PF3D7_1343800, Chloroquine resistance marker protein in Plasmodium falciparum [C0H5G6]

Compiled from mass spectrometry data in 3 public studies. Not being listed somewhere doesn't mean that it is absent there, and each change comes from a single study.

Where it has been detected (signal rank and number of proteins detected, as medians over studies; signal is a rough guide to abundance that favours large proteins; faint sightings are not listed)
  gametocytes: no. 2500 of 4300 (1 study)
  cultured cells: no. 2700 of 4100 (1 study)

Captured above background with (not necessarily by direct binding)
  rapalog-induced miniTurbo recruitment to PfVAP vs no rapalog, in streptavidin pull-downs from Plasmodium falciparum 3D7 blood-stage parasites expressing 2xFKBP-PfVAP and FRB-miniTurbo: 3.9x (n=3)
  PhIL1-BirA-GFP with biotin vs wild-type 3D7 with biotin, in streptavidin pull-downs from Plasmodium falciparum PfPhIL1-BirA-GFP blood-stage parasites vs streptavidin pull-downs from Plasmodium falciparum 3D7 blood-stage parasites: 2.1x (n=2)